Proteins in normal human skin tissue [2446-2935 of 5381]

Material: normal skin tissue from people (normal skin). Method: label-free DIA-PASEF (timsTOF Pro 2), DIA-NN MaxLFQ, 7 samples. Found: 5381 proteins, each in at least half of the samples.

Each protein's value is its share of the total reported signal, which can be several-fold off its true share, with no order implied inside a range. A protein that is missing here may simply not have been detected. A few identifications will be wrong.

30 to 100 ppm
AAAS (Aladin); AASS (Alpha-aminoadipic semialdehyde synthase, mitochondrial); ABCF1 (ATP-binding cassette sub-family F member 1); ABCF3 (ATP-binding cassette sub-family F member 3); ACAP2 (Arf-GAP with coiled-coil, ANK repeat and PH domain-containing protein 2); ACIN1 (Apoptotic chromatin condensation inducer in the nucleus); ACOX1 (Peroxisomal acyl-coenzyme A oxidase 1); ACTR10 (Actin-related protein 10); ADGRE5 (Adhesion G protein-coupled receptor E5); ADPGK (ADP-dependent glucokinase); AFDN (Afadin); AFG2A (ATPase family gene 2 protein homolog A); AFM (Afamin); AGO1 (Protein argonaute-1); AIF1 (Allograft inflammatory factor 1); ALCAM (CD166 antigen); ALDH3B1 (Aldehyde dehydrogenase family 3 member B1); ALG8 (Dolichyl pyrophosphate Glc1Man9GlcNAc2 alpha-1,3-glucosyltransferase); ALOX12B (Arachidonate 12-lipoxygenase, 12R-type); ANK3 (Ankyrin-3); ANKRD35 (Ankyrin repeat domain-containing protein 35); ANO10 (Anoctamin-10); APOL1 (Apolipoprotein L1); APOM (Apolipoprotein M); APOOL (MICOS complex subunit MIC27); ARFIP2 (Arfaptin-2); ARHGEF12 (Rho guanine nucleotide exchange factor 12); ARHGEF7 (Rho guanine nucleotide exchange factor 7); ARL2BP (ADP-ribosylation factor-like protein 2-binding protein); ARMC1 (Armadillo repeat-containing protein 1).
ARRB1 (Beta-arrestin-1); ASL (Argininosuccinate lyase); ASMTL (Probable bifunctional dTTP/UTP pyrophosphatase/methyltransferase protein); ATL2 (Atlastin-2); ATP13A1 (Endoplasmic reticulum transmembrane helix translocase); ATP2B1 (Plasma membrane calcium-transporting ATPase 1); ATP6AP1 (V-type proton ATPase subunit S1); ATPAF2 (ATP synthase mitochondrial F1 complex assembly factor 2); BACC1 (BPTF-associated chromatin complex component 1); BAG1 (BAG family molecular chaperone regulator 1); BAG2 (BAG family molecular chaperone regulator 2); BAZ1B (Tyrosine-protein kinase BAZ1B); BCS1L (Mitochondrial chaperone BCS1); BDH1 (D-beta-hydroxybutyrate dehydrogenase, mitochondrial); BICD2 (Protein bicaudal D homolog 2); BIN1 (Myc box-dependent-interacting protein 1); BNIPL (Bcl-2/adenovirus E1B 19 kDa-interacting protein 2-like protein); BPHL (Serine hydrolase BPHL); BRD4 (Bromodomain-containing protein 4); BTF3L4 (Transcription factor BTF3 homolog 4); C1orf198 (Uncharacterized protein C1orf198); C4A (Complement C4-A); C7 (Complement component C7); CAB39L (Calcium-binding protein 39-like); CAMK1D (Calcium/calmodulin-dependent protein kinase type 1D); CASP4 (Caspase-4); CASP6 (Caspase-6); CASP7 (Caspase-7); CASP8 (Caspase-8); CCDC80 (Coiled-coil domain-containing protein 80).
CCDC93 (Coiled-coil domain-containing protein 93); CD207 (C-type lectin domain family 4 member K); CD46 (Membrane cofactor protein); CD74 (HLA class II histocompatibility antigen gamma chain); CDH3 (Cadherin-3); CDK11B (Cyclin-dependent kinase 11B); CDK2 (Cyclin-dependent kinase 2); CELF1 (CUGBP Elav-like family member 1); CELF2 (CUGBP Elav-like family member 2); CFD (Complement factor D); CHID1 (Chitinase domain-containing protein 1); CHURC1 (Protein Churchill); CIAO1 (Probable cytosolic iron-sulfur protein assembly protein CIAO1); CLCC1 (Chloride channel CLIC-like protein 1); CLIC4 (Chloride intracellular channel protein 4); CLYBL (Citramalyl-CoA lyase, mitochondrial); CMPK2 (UMP-CMP kinase 2, mitochondrial); CMTR1 (Cap-specific mRNA (nucleoside-2'-O-)-methyltransferase 1); CNBP (CCHC-type zinc finger nucleic acid binding protein); CNOT1 (CCR4-NOT transcription complex subunit 1); CNPY3 (Protein canopy homolog 3); COA6 (Cytochrome c oxidase assembly factor 6 homolog); COG8 (Conserved oligomeric Golgi complex subunit 8); COL6A5 (Collagen alpha-5(VI) chain); COMMD3 (COMM domain-containing protein 3); COMTD1 (Catechol O-methyltransferase domain-containing protein 1); COPG2 (Coatomer subunit gamma-2); COPS5 (COP9 signalosome complex subunit 5); COPS6 (COP9 signalosome complex subunit 6); COPZ2 (Coatomer subunit zeta-2).
COX7A2L (Cytochrome c oxidase subunit 7A2-like, mitochondrial); CPM (Carboxypeptidase M); CPN2 (Carboxypeptidase N subunit 2); CPQ (Carboxypeptidase Q); CRTAP (Cartilage-associated protein); CSDE1 (Cold shock domain-containing protein E1); CSRP2 (Cysteine and glycine-rich protein 2); CSTF2 (Cleavage stimulation factor subunit 2); CTDNEP1 (CTD nuclear envelope phosphatase 1); CTSH (Pro-cathepsin H); CTSS (Cathepsin S); CUL1 (Cullin-1); CUL2 (Cullin-2); CXorf38 (Uncharacterized protein CXorf38); CYB5R2 (NADH-cytochrome b5 reductase 2); CYGB (Cytoglobin); CYP7B1 (Cytochrome P450 7B1); CYTH3 (Cytohesin-3); DAZAP1 (DAZ-associated protein 1); DBN1 (Drebrin); DCAF8 (DDB1- and CUL4-associated factor 8); DCK (Deoxycytidine kinase); DCTD (Deoxycytidylate deaminase); DDAH1 (N(G),N(G)-dimethylarginine dimethylaminohydrolase 1); DDRGK1 (DDRGK domain-containing protein 1); DDX18 (ATP-dependent RNA helicase DDX18); DDX27 (Probable ATP-dependent RNA helicase DDX27); DDX54 (ATP-dependent RNA helicase DDX54); DENND4C (DENN domain-containing protein 4C); DERL1 (Derlin-1).
DERL2 (Derlin-2); DHODH (Dihydroorotate dehydrogenase (quinone), mitochondrial); DHRS7B (Dehydrogenase/reductase SDR family member 7B); DHX30 (ATP-dependent RNA helicase DHX30); DIABLO (Diablo IAP-binding mitochondrial protein); DIS3L2 (DIS3-like exonuclease 2); DNAJA1 (DnaJ homolog subfamily A member 1); DNAJA3 (DnaJ homolog subfamily A member 3, mitochondrial); DNAJC2 (DnaJ homolog subfamily C member 2); DNM1 (Dynamin-1); DOCK7 (Dedicator of cytokinesis protein 7); DPAGT1 (UDP-N-acetylglucosamine--dolichyl-phosphate N-acetylglucosaminephosphotransferase); DTD1 (D-aminoacyl-tRNA deacylase 1); DYNLT3 (Dynein light chain Tctex-type 3); ECI2 (Enoyl-CoA delta isomerase 2); EDF1 (Endothelial differentiation-related factor 1); EEFSEC (Selenocysteine-specific elongation factor); EHD3 (EH domain-containing protein 3); EI24 (Etoposide-induced protein 2.4 homolog); EIF2A (Eukaryotic translation initiation factor 2A); EIF2B2 (Translation initiation factor eIF2B subunit beta); EIF5 (Eukaryotic translation initiation factor 5); ELMO1 (Engulfment and cell motility protein 1); EMC3 (ER membrane protein complex subunit 3); EML3 (Echinoderm microtubule-associated protein-like 3); EPB41L1 (Band 4.1-like protein 1); EPHB3 (Ephrin type-B receptor 3); EPS15L1 (Epidermal growth factor receptor substrate 15-like 1); ERGIC3 (Endoplasmic reticulum-Golgi intermediate compartment protein 3); ERLIN1 (Erlin-1).
ERMP1 (Endoplasmic reticulum metallopeptidase 1); EXOC1 (Exocyst complex component 1); EXOC6B (Exocyst complex component 6B); F10 (Coagulation factor X); FAM98C (Protein FAM98C); FBXO7 (F-box only protein 7); FCGRT (IgG receptor FcRn large subunit p51); FCHO2 (F-BAR domain only protein 2); FDFT1 (Squalene synthase); FECH (Ferrochelatase, mitochondrial); FGFBP1 (Fibroblast growth factor-binding protein 1); FGL2 (Fibroleukin); FIS1 (Mitochondrial fission 1 protein); FKBP10 (Peptidyl-prolyl cis-trans isomerase FKBP10); FNBP1 (Formin-binding protein 1); FTO (Alpha-ketoglutarate-dependent dioxygenase FTO); FUBP3 (Far upstream element-binding protein 3); GALC (Galactocerebrosidase); GALNT1 (Polypeptide N-acetylgalactosaminyltransferase 1); GAPVD1 (GTPase-activating protein and VPS9 domain-containing protein 1); GATM (Glycine amidinotransferase, mitochondrial); GBF1 (Golgi-specific brefeldin A-resistance guanine nucleotide exchange factor 1); GIGYF2 (GRB10-interacting GYF protein 2); GIT1 (ARF GTPase-activating protein GIT1); GLA (Alpha-galactosidase A); GLYR1 (Cytokine-like nuclear factor N-PAC); GMDS (GDP-mannose 4,6 dehydratase); GNA15 (Guanine nucleotide-binding protein subunit alpha-15); GNAI1 (Guanine nucleotide-binding protein G(i) subunit alpha-1); GRK2 (Beta-adrenergic receptor kinase 1).
GSDME (Gasdermin-E); GSK3B (Glycogen synthase kinase-3 beta); GSTA4 (Glutathione S-transferase A4); GYS1 (Glycogen [starch] synthase, muscle); HAAO (3-hydroxyanthranilate 3,4-dioxygenase); HACD3 (Very-long-chain (3R)-3-hydroxyacyl-CoA dehydratase 3); HAT1 (Histone acetyltransferase type B catalytic subunit); HCCS (Holocytochrome c-type synthase); HDHD3 (Haloacid dehalogenase-like hydrolase domain-containing protein 3); HECTD1 (E3 ubiquitin-protein ligase HECTD1); HIP1 (Huntingtin-interacting protein 1); HIP1R (Huntingtin-interacting protein 1-related protein); HMCN1 (Hemicentin-1); HMGCL (Hydroxymethylglutaryl-CoA lyase, mitochondrial); HMOX2 (Heme oxygenase 2); HVCN1 (Voltage-gated hydrogen channel 1); HYI (Putative hydroxypyruvate isomerase); IAH1 (Isoamyl acetate-hydrolyzing esterase 1 homolog); IBA57 (Iron-sulfur cluster assembly factor IBA57, mitochondrial); IGFBP5 (Insulin-like growth factor-binding protein 5); IGFBP6 (Insulin-like growth factor-binding protein 6); IGFBP7 (Insulin-like growth factor-binding protein 7); IGHV3-30/IGHV3-30-5 (Immunoglobulin heavy variable 3-30); IGLV3-25 (Immunoglobulin lambda variable 3-25); IL36G (Interleukin-36 gamma); ILVBL (2-hydroxyacyl-CoA lyase 2); INF2 (Inverted formin-2); IPO9 (Importin-9); IRF6 (Interferon regulatory factor 6); ITGA1 (Integrin alpha-1).
ITGB5 (Integrin beta-5); ITIH5 (Inter-alpha-trypsin inhibitor heavy chain H5); ITPA (Inosine triphosphate pyrophosphatase); ITPR3 (Inositol 1,4,5-trisphosphate-gated calcium channel ITPR3); ITSN1 (Intersectin-1); IWS1 (Protein IWS1 homolog); JAM3 (Junctional adhesion molecule C); KIAA1217 (Sickle tail protein homolog); KIF13B (Kinesin-like protein KIF13B); KLC1 (Kinesin light chain 1); KLC3 (Kinesin light chain 3); KLK11 (Kallikrein-11); KLK14 (Kallikrein-14); KPNA1 (Importin subunit alpha-5); KRT16 (Keratin, type I cytoskeletal 16); KRT6B (Keratin, type II cytoskeletal 6B); LACTB (Serine beta-lactamase-like protein LACTB, mitochondrial); LAMA2 (Laminin subunit alpha-2); LARP1 (La-related protein 1); LARP7 (La-related protein 7); LCLAT1 (Lysocardiolipin acyltransferase 1); LCMT1 (Leucine carboxyl methyltransferase 1); LDB3 (LIM domain-binding protein 3); LPCAT2 (Lysophosphatidylcholine acyltransferase 2); LRRC8C (Volume-regulated anion channel subunit LRRC8C); LRRFIP2 (Leucine-rich repeat flightless-interacting protein 2); LSM6 (U6 snRNA-associated Sm-like protein LSm6); LSM8 (U6 snRNA-associated Sm-like protein LSm8); MACROH2A2 (Core histone macro-H2A.2); MAGED2 (Melanoma-associated antigen D2).
MAGT1 (Dolichyl-diphosphooligosaccharide--protein glycosyltransferase subunit MAGT1); MAN2B1 (Lysosomal alpha-mannosidase); MAP1A (Microtubule-associated protein 1A); MAP2K2 (Dual specificity mitogen-activated protein kinase kinase 2); MAP2K6 (Dual specificity mitogen-activated protein kinase kinase 6); MAP7D1 (MAP7 domain-containing protein 1); MASP2 (Mannan-binding lectin serine protease 2); MBOAT7 (Membrane-bound acylglycerophosphatidylinositol O-acyltransferase MBOAT7); MDP1 (Magnesium-dependent phosphatase 1); MESD (LRP chaperone MESD); MFAP1 (Microfibrillar-associated protein 1); MIA3 (Transport and Golgi organization protein 1 homolog); MMAB (Corrinoid adenosyltransferase MMAB); MMUT (Methylmalonyl-CoA mutase, mitochondrial); MPDU1 (Mannose-P-dolichol utilization defect 1 protein); MPP1 (55 kDa erythrocyte membrane protein); MPP7 (MAGUK p55 subfamily member 7); MPZL1 (Myelin protein zero-like protein 1); MRPL17 (Large ribosomal subunit protein bL17m); MRPL19 (Large ribosomal subunit protein bL19m); MRPL22 (Large ribosomal subunit protein uL22m); MRPL39 (Large ribosomal subunit protein mL39); MRPL45 (Large ribosomal subunit protein mL45); MRPL58 (Large ribosomal subunit protein mL62); MRPS27 (Small ribosomal subunit protein mS27); MT-CO3 (Cytochrome c oxidase subunit 3); MTOR (Serine/threonine-protein kinase mTOR); MX2 (Interferon-induced GTP-binding protein Mx2); MYCBP2 (E3 ubiquitin-protein ligase MYCBP2); MYO1E (Unconventional myosin-Ie).
MYO1G (Unconventional myosin-Ig); MYO6 (Unconventional myosin-VI); NAA10 (N-alpha-acetyltransferase 10); NAA25 (N-alpha-acetyltransferase 25, NatB auxiliary subunit); NAPG (Gamma-soluble NSF attachment protein); NASP (Nuclear autoantigenic sperm protein); NBN (Nibrin); NCAM1 (Neural cell adhesion molecule 1); NDUFA6 (NADH dehydrogenase [ubiquinone] 1 alpha subcomplex subunit 6); NDUFAF3 (NADH dehydrogenase [ubiquinone] 1 alpha subcomplex assembly factor 3); NDUFC2 (NADH dehydrogenase [ubiquinone] 1 subunit C2); NDUFS5 (NADH dehydrogenase [ubiquinone] iron-sulfur protein 5); NECTIN2 (Nectin-2); NECTIN4 (Nectin-4); NEK7 (Serine/threonine-protein kinase Nek7); NFIB (Nuclear factor 1 B-type); NHSL3 (NHS-like protein 3); NIF3L1 (NIF3-like protein 1); NIPSNAP1 (Protein NipSnap homolog 1); NRDC (Nardilysin); NT5C2 (Cytosolic purine 5'-nucleotidase); NT5DC2 (5'-nucleotidase domain-containing protein 2); NUCB2 (Nucleobindin-2); NUDT16 (U8 snoRNA-decapping enzyme); NUDT16L1 (Tudor-interacting repair regulator protein); NUP107 (Nuclear pore complex protein Nup107); NUP155 (Nuclear pore complex protein Nup155); NUP160 (Nuclear pore complex protein Nup160); NUP188 (Nucleoporin NUP188); OGT (UDP-N-acetylglucosamine--peptide N-acetylglucosaminyltransferase 110 kDa subunit).
OPTN (Optineurin); P3H1 (Prolyl 3-hydroxylase 1); PALM (Paralemmin-1); PAPOLA (Poly(A) polymerase alpha); PAPSS1 (Bifunctional 3'-phosphoadenosine 5'-phosphosulfate synthase 1); PAPSS2 (Bifunctional 3'-phosphoadenosine 5'-phosphosulfate synthase 2); PARP14 (Protein mono-ADP-ribosyltransferase PARP14); PCBP3 (Poly(rC)-binding protein 3); PCCB (Propionyl-CoA carboxylase beta chain, mitochondrial); PCNP (PEST proteolytic signal-containing nuclear protein); PCOLCE2 (Procollagen C-endopeptidase enhancer 2); PDLIM3 (PDZ and LIM domain protein 3); PDLIM4 (PDZ and LIM domain protein 4); PDS5A (Sister chromatid cohesion protein PDS5 homolog A); PELO (Protein pelota homolog); PEX5 (Peroxisomal targeting signal 1 receptor); PFDN5 (Prefoldin subunit 5); PFKFB2 (6-phosphofructo-2-kinase/fructose-2,6-bisphosphatase 2); PGAM5 (Serine/threonine-protein phosphatase PGAM5, mitochondrial); PHLDB1 (Pleckstrin homology-like domain family B member 1); PI4KA (Phosphatidylinositol 4-kinase alpha); PIP4K2A (Phosphatidylinositol 5-phosphate 4-kinase type-2 alpha); PITRM1 (Presequence protease, mitochondrial); PKN2 (Serine/threonine-protein kinase N2); PLP1 (Myelin proteolipid protein); PMM2 (Phosphomannomutase 2); PMPCB (Mitochondrial-processing peptidase subunit beta); PNPLA6 (Patatin-like phospholipase domain-containing protein 6); PNPLA8 (Calcium-independent phospholipase A2-gamma); POGLUT3 (Protein O-glucosyltransferase 3).
POLR2B (DNA-directed RNA polymerase II subunit RPB2); PPFIBP1 (Liprin-beta-1); PPID (Peptidyl-prolyl cis-trans isomerase D); PPM1A (Protein phosphatase 1A); PPM1G (Protein phosphatase 1G); PPP1R12B (Protein phosphatase 1 regulatory subunit 12B); PPP6C (Serine/threonine-protein phosphatase 6 catalytic subunit); PRKCD (Protein kinase C delta type); PROM2 (Prominin-2); PROS1 (Vitamin K-dependent protein S); PRPF38A (Pre-mRNA-splicing factor 38A); PRRC2C (Protein PRRC2C); PRSS23 (Serine protease 23); PRUNE1 (Exopolyphosphatase PRUNE1); PSIP1 (PC4 and SFRS1-interacting protein); PSMB10 (Proteasome subunit beta type-10); PTER (N-acetyltaurine hydrolase); PTGR2 (Prostaglandin reductase 2); PTK2 (Focal adhesion kinase 1); PTK6 (Protein-tyrosine kinase 6); PTMA (Prothymosin alpha); PTPRA (Receptor-type tyrosine-protein phosphatase alpha); PTPRZ1 (Receptor-type tyrosine-protein phosphatase zeta); PUS1 (Pseudouridylate synthase 1 homolog); PYM1 (Partner of Y14 and mago); QTRT1 (Queuine tRNA-ribosyltransferase catalytic subunit 1); RAB33B (Ras-related protein Rab-33B); RAB4B (Ras-related protein Rab-4B); RAB5B (Ras-related protein Rab-5B); RAB7B (Ras-related protein Rab-7b).
RAB8B (Ras-related protein Rab-8B); RAB9A (Ras-related protein Rab-9A); RABEP2 (Rab GTPase-binding effector protein 2); RABGGTA (Geranylgeranyl transferase type-2 subunit alpha); RABIF (Guanine nucleotide exchange factor MSS4); RABL6 (Rab-like protein 6); RALGAPB (Ral GTPase-activating protein subunit beta); RAP1GDS1 (Rap1 GTPase-GDP dissociation stimulator 1); RBM25 (RNA-binding protein 25); RBM3 (RNA-binding protein 3); RCC1 (Regulator of chromosome condensation); RDH13 (Retinol dehydrogenase 13); RECK (Reversion-inducing cysteine-rich protein with Kazal motifs); RENBP (N-acylglucosamine 2-epimerase); REXO2 (Oligoribonuclease, mitochondrial); RGS10 (Regulator of G-protein signaling 10); RIGI (Antiviral innate immune response receptor RIG-I); RIN1 (Ras and Rab interactor 1); RIPK1 (Receptor-interacting serine/threonine-protein kinase 1); RMDN1 (Regulator of microtubule dynamics protein 1); RNASEH2A (Ribonuclease H2 subunit A); ROBO1 (Roundabout homolog 1); RPL38 (Large ribosomal subunit protein eL38); RRP9 (U3 small nucleolar RNA-interacting protein 2); RUSF1 (RUS family member 1); SART3 (Spliceosome associated factor 3, U4/U6 recycling protein); SBF1 (Myotubularin-related protein 5); SCPEP1 (Retinoid-inducible serine carboxypeptidase); SCYL1 (N-terminal kinase-like protein); SDCBP (Syntenin-1).
SDCBP2 (Syntenin-2); SDR9C7 (Short-chain dehydrogenase/reductase family 9C member 7); SEC16A (Protein transport protein Sec16A); SEH1L (Nucleoporin SEH1); SELENOH (Selenoprotein H); SELENOT (Thioredoxin reductase-like selenoprotein T); SGCE (Epsilon-sarcoglycan); SH3GLB1 (Endophilin-B1); SIGLEC1 (Sialoadhesin); SLC27A1 (Long-chain fatty acid transport protein 1); SLC29A1 (Equilibrative nucleoside transporter 1); SLC35B2 (Adenosine 3'-phospho 5'-phosphosulfate transporter 1); SLFN5 (Schlafen family member 5); SLMAP (Sarcolemmal membrane-associated protein); SMAD4 (Mothers against decapentaplegic homolog 4); SNAP29 (Synaptosomal-associated protein 29); SNAPIN (SNARE-associated protein Snapin); SNRPF (Small nuclear ribonucleoprotein F); SOWAHC (Ankyrin repeat domain-containing protein SOWAHC); SP100 (Nuclear autoantigen Sp-100); SPAG7 (Sperm-associated antigen 7); SPG21 (Maspardin); SPNS1 (Protein spinster homolog 1); SPR (Sepiapterin reductase); SPTLC1 (Serine palmitoyltransferase 1); SRP14 (Signal recognition particle 14 kDa protein); SRP72 (Signal recognition particle subunit SRP72); SRRM2 (Serine/arginine repetitive matrix protein 2); STAM2 (Signal transducing adapter molecule 2); STAT2 (Signal transducer and activator of transcription 2).
STEAP3 (Metalloreductase STEAP3); STK10 (Serine/threonine-protein kinase 10); STK38 (Serine/threonine-protein kinase 38); STRBP (Spermatid perinuclear RNA-binding protein); STRN3 (Striatin-3); STX12 (Syntaxin-12); STXBP5 (Syntaxin-binding protein 5); SULT1A1 (Sulfotransferase 1A1); SUMF2 (Inactive C-alpha-formylglycine-generating enzyme 2); SYTL1 (Synaptotagmin-like protein 1); TANGO2 (Transport and Golgi organization protein 2 homolog); TAOK3 (Serine/threonine-protein kinase TAO3); TARDBP (TAR DNA-binding protein 43); TATDN1 (Deoxyribonuclease TATDN1); TBC1D15 (TBC1 domain family member 15); TBC1D5 (TBC1 domain family member 5); TCOF1 (Treacle protein); THBS3 (Thrombospondin-3); THSD4 (Thrombospondin type-1 domain-containing protein 4); TIA1 (Cytotoxic granule associated RNA binding protein TIA1); TLR3 (Toll-like receptor 3); TMED4 (Transmembrane emp24 domain-containing protein 4); TMED5 (Transmembrane emp24 domain-containing protein 5); TMEM63A (Mechanosensitive cation channel TMEM63A); TMEM65 (Transmembrane protein 65); TMTC3 (Protein O-mannosyl-transferase TMTC3); TNFAIP2 (Tumor necrosis factor alpha-induced protein 2); TNS2 (Tensin-2); TRADD (Tumor necrosis factor receptor type 1-associated DEATH domain protein); TRAPPC1 (Trafficking protein particle complex subunit 1).
TRAPPC3 (Trafficking protein particle complex subunit 3); TRIOBP (TRIO and F-actin-binding protein); TRIP6 (Thyroid receptor-interacting protein 6); TSFM (Elongation factor Ts, mitochondrial); TSR1 (Pre-rRNA-processing protein TSR1 homolog); TTC39C (Tetratricopeptide repeat protein 39C); UBA7 (Ubiquitin-like modifier-activating enzyme 7); UBE2G1 (Ubiquitin-conjugating enzyme E2 G1); UBE2V2 (Ubiquitin-conjugating enzyme E2 variant 2); UBE2Z (Ubiquitin-conjugating enzyme E2 Z); UBE4B (Ubiquitin conjugation factor E4 B); UBTF (Nucleolar transcription factor 1); UBXN6 (UBX domain-containing protein 6); UNC119B (Protein unc-119 homolog B); UNG (Uracil-DNA glycosylase); URM1 (Ubiquitin-related modifier 1); USP10 (Ubiquitin carboxyl-terminal hydrolase 10); USP8 (Ubiquitin carboxyl-terminal hydrolase 8); VMP1 (Vacuole membrane protein 1); VPS13C (Intermembrane lipid transfer protein VPS13C); VPS16 (Vacuolar protein sorting-associated protein 16 homolog); VPS28 (Vacuolar protein sorting-associated protein 28 homolog); VPS33B (Vacuolar protein sorting-associated protein 33B); VPS36 (Vacuolar protein-sorting-associated protein 36); VPS39 (Vam6/Vps39-like protein); VPS45 (Vacuolar protein sorting-associated protein 45); VTA1 (Vacuolar protein sorting-associated protein VTA1 homolog); VWA1 (von Willebrand factor A domain-containing protein 1); WASHC4 (WASH complex subunit 4); WDR11 (WD repeat-containing protein 11).
WDR18 (WD repeat-containing protein 18); WDR26 (WD repeat-containing protein 26); WDR44 (WD repeat-containing protein 44); WDR5 (WD repeat-containing protein 5); WDR81 (WD repeat-containing protein 81); WDR82 (WD repeat-containing protein 82); XPO5 (Exportin-5); YAP1 (Transcriptional coactivator YAP1); ZC3H15 (Zinc finger CCCH domain-containing protein 15); ZPR1 (Zinc finger protein ZPR1).